# methylthioribose-1-phosphate isomerase (XP_025001578.1), Gallus gallus

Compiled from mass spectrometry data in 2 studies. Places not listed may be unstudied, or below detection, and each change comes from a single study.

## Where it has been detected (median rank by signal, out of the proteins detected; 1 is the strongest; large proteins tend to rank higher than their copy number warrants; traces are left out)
- upper beak epithelium	no. 400 of 1500 (1 study)
- DF-1 cells	no. 680 of 2800 (1 study)
- DF-1 cells (Gallus gallus with Infectious bursal disease virus)	no. 750 of 2900 (1 study)
- egg tooth	no. 630 of 1400 (1 study)

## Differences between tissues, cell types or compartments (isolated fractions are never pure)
- egg tooth vs upper beak epithelium, in Gallus gallus: 2.3-fold lower (n=3)